## At1g53440 – Probable LRR receptor-like serine/threonine-protein kinase At1g53440, Arabidopsis thaliana [C0LGG9]

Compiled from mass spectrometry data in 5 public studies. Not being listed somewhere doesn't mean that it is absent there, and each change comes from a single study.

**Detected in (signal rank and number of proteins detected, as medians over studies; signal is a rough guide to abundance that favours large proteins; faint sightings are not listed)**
- root | no. 3900 of 7100 (2 studies, 3800 to 4100)
- seedling | no. 3700 of 5800 (1 study)
- whole plant | no. 5900 of 10000 (1 study)

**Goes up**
- nitrogen starvation vs control with nitrogen, in atg5 knockout [Arabidopsis thaliana plants]: 2.3-fold (n=4)